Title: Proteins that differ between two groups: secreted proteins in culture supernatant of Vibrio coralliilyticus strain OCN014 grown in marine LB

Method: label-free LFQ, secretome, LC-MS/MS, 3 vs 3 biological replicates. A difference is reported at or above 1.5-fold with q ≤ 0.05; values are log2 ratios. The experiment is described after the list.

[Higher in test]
major capsid protein P2 (WP_038511522.1): +1.7, 3/3 agree, q=2e-06; hypothetical protein (WP_038511512.1): +1.6, 3/3 agree, q=0.0003; tRNA isopentenyl-2-thiomethyl-A-37 hydroxylase MiaE (WP_038512857.1): +1.4, 3/3 agree, q=0.03; structural protein (WP_235284670.1): +1.2, 3/3 agree, q=0.0008; hypothetical protein (WP_038511513.1): +0.8, 3/3 agree, q=0.05; collagenase (WP_040122300.1): +0.6, 3/3 agree, q=0.008; hemagglutinin repeat-containing protein (WP_144397580.1): +0.6, 3/3 agree, q=0.02; spondin domain-containing protein (WP_038512456.1): +0.6, 3/3 agree, q=0.02; DUF3103 domain-containing protein (WP_040122304.1): +0.6, 3/3 agree, q=0.05.

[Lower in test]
Hcp family type VI secretion system effector (WP_006961152.1): -9.1, 3/3 agree, q=1e-08; hypothetical protein (WP_235284669.1): -6.8, 3/3 agree, q=1e-07; hypothetical protein (WP_038511497.1): -6.4, 2/2 agree, q=1e-06; hypothetical protein (WP_040121707.1): -6.4, 3/3 agree, q=1e-07; OmpA family protein (WP_040121705.1): -6.3, 3/3 agree, q=3e-06; DUF4150 domain-containing protein (WP_040122118.1): -5.6, 3/3 agree, q=0.0005; type VI secretion system tip protein VgrG (WP_040121702.1): -4.5, 3/3 agree, q=8e-08; hypothetical protein (WP_040122119.1): -3.3, 3/3 agree, q=7e-08; UPI0005127E80: -3.0, 3/3 agree, q=5e-07; hypothetical protein (WP_235284657.1): -2.8, 3/3 agree, q=1e-05; tryptophan synthase subunit beta (WP_006958942.1): -1.0, 3/3 agree, q=0.02; autonomous glycyl radical cofactor GrcA (WP_006957983.1): -0.9, 3/3 agree, q=0.03; YbaB/EbfC family nucleoid-associated protein (WP_006959389.1): -0.8, 3/3 agree, q=0.02; CTP synthase (WP_021458603.1): -0.8, 3/3 agree, q=0.02; saccharopine dehydrogenase family protein (WP_006962502.1): -0.7, 3/3 agree, q=0.05; recombinase RecA (WP_031343405.1): -0.7, 3/3 agree, q=0.01; 50S ribosomal protein L31 (WP_006963341.1): -0.7, 3/3 agree, q=0.04; arsenate reductase (glutaredoxin) (WP_019277137.1): -0.7, 3/3 agree, q=0.01; RNA chaperone ProQ (WP_006962136.1): -0.6, 3/3 agree, q=0.02; glycine--tRNA ligase subunit beta (WP_038514227.1): -0.6, 3/3 agree, q=0.05.

The two groups: hcp1 deletion vs wild type. Vibrio coralliilyticus is a marine pathogen of corals and shellfish that carries two type VI secretion systems (T6SSs), contractile machines that inject toxic effector proteins into neighbouring cells. Hcp forms the inner tube of the T6SS and is itself secreted, so deleting hcp1 inactivates T6SS1, the antibacterial system. Proteins secreted into the medium by strain OCN014 growing in salt-supplemented LB were collected by filtration and precipitation and compared between the hcp1 mutant and the wild type.

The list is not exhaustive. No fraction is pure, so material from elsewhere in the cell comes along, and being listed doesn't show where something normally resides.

The largest drop is in the Hcp tube protein itself, which reflects the deleted gene. The T6SS tip protein VgrG, a DUF4150 (PAAR-like) protein, an OmpA-family protein and several hypothetical proteins also fall tens of fold, consistent with them being carried out by T6SS1 as effectors or spike components. The few proteins that rise do so only modestly, and include phage capsid and structural proteins.